Title: Tubulin alpha chain (TUBA4AL), Gallus gallus

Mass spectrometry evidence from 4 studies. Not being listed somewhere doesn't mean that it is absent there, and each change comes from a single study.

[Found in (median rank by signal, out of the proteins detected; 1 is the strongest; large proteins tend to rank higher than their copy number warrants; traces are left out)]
- embryonic fibroblasts | rank 18 of 2300 (1 study)
- brain | rank 870 of 6300 (1 study)
- liver | rank 2100 of 5300 (1 study)

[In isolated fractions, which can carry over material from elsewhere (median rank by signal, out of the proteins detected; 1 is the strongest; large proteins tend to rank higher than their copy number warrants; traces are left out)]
- DT40 cells, chromatin | rank 1400 of 5700 (1 study)